Neochlorogenic acid

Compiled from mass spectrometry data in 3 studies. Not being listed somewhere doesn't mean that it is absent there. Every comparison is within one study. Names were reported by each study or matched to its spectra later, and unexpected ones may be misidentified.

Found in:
• intestinal lumen (Homo sapiens)	1 study
• stool (Homo sapiens)	1 study
• old leaf (Malus domestica x Pyrus communis)	1 study
• leaf (Panicum maximum)	1 study
• old leaf (Pyrus communis)	1 study
• young leaf (Pyrus communis)	1 study

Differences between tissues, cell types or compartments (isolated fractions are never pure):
• Pyrus communis; young leaf vs old leaf: 7.2x lower (n=3)
• Malus domestica x Pyrus communis; young leaf vs old leaf: 4x lower (n=3)